Title: Metabolite profile of human UMRC-6 renal carcinoma cells carrying a non-targeting CRISPR guide

UMRC-6 is a human clear cell renal cell carcinoma line. These cells express Cas9 with a non-targeting guide RNA and serve as controls for cells in which the aspartate and glutamate transporter SLC1A1 (EAAT3) was disrupted. Cells were grown in DMEM with fetal bovine serum, and metabolites were extracted in cold 80% methanol for targeted HILIC tandem mass spectrometry.

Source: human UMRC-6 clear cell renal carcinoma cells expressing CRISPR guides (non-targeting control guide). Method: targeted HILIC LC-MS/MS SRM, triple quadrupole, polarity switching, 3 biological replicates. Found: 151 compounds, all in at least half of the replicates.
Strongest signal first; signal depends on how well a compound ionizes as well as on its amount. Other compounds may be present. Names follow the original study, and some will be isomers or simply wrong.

  Glycerophosphocholine
  Phosphorylcholine
  Glutathione
  Glutamic acid
  Betaine
  Pipecolic acid
  N-Acetylalanine
  Creatine
  Carnitine
  CAR 2:0
  Pantothenic acid
  Leucine or Isoleucine
  Glutamine
  NAD+
  Taurine
  Arginine
  Pyridoxine
  Histidine
  Threonine
  Glutathione disulfide
  Phenylalanine
  Adenine
  ATP
  UTP
  Alanine
  UDP-glucose
  Nicotinamide
  Sarcosine
  S-Methylcysteine
  AMP
  Fructose 1,6-bisphosphate
  Aspartic acid
  2-Aminooctanoic acid
  Tyrosine
  UDP-N-acetylglucosamine
  Malic acid
  Serine
  Cystathionine
  UDP
  Methionine
  Citric acid or Isocitric acid
  ADP
  Tryptophan
  Argininosuccinic acid
  CMP
  Biotin
  Hexose phosphate
  Creatinine
  Adenosine
  Glyceraldehyde 3-phosphate
  GTP
  3-Phosphoglyceric acid
  Dihydroxyacetone phosphate
  Valine
  Lysine
  Betaine aldehyde
  Spermine
  UDP-glucuronic acid
  Indole
  Glucose 1-phosphate
  Spermidine
  Ribose phosphate
  Glucose 6-phosphate
  NADP+
  Ornithine
  Glucosamine
  Putrescine
  Hydroxyproline
  Citric acid
  Fructose 6-phosphate
  Fumaric acid
  2-Oxoisovaleric acid
  NADH
  Maleic acid
  IMP
  Homocysteine
  Phenylpropiolic acid
  Gluconic acid
  dTMP
  FAD
  Methylmalonic acid
  Sedoheptulose 1,7-bisphosphate
  Methionine sulfoxide
  N-Acetylglutamic acid
  Phosphoenolpyruvic acid
  Urea
  Cholesterol sulfate
  IDP
  dTTP
  Cysteine
  Erythrose 4-phosphate
  dAMP
  Asparagine
  2,3-Dihydroxybenzoic acid
  Succinic acid
  Acetylphosphate
  Phosphoserine
  Lactic acid
  Xanthine
  Citraconic acid
  S-Adenosylhomocysteine
  N-Acetylglucosamine 1-phosphate
  Indoleacrylic acid
  Cholesterol
  Guanine
  GMP
  Pyroglutamic acid
  Thiamine pyrophosphate
  6-Phosphogluconic acid
  Cytosine
  4-Hydroxybenzoic acid
  2-Isopropylmalic acid
  Xanthurenic acid
  Kynurenic acid
  Allantoic acid
  Carbamoylaspartic acid
  1,3-Bisphosphoglyceric acid
  Citramalic acid
  N-Carbamoylaspartic acid
  dCMP
  Allantoin
  Cytidine
  dCTP
  5-Methyltetrahydrofolic acid
  Phenyllactic acid
  Trehalose or Sucrose
  N-Acetylspermidine
  Hydroxyphenylpyruvic acid
  Guanidoacetic acid
  Thiamine
  N-Acetylspermine
  2-Oxohexanoic acid
  dATP
  Geranyl pyrophosphate
  Aconitic acid
  Deoxyribose phosphate
  Oxaloacetic acid
  2-Oxobutanoic acid
  Acetoacetic acid
  6-Phosphogluconolactone
  Homoserine
  Isocitric acid
  4-Aminobenzoic acid
  Hydroxyphenylacetic acid
  Glucosamine 6-phosphate
  Nicotinic acid
  2-Dehydrogluconic acid
  N-Acetylglutamine
  2-Deoxyglucose 6-phosphate
  Glucaric acid
  O-Acetylserine

Glycerophosphocholine and phosphorylcholine dominate the signal, followed by glutathione, glutamate and betaine. Aspartate is detected, but at a far lower signal than glutamate. Intensities in a targeted assay reflect ionization efficiency as well as amount.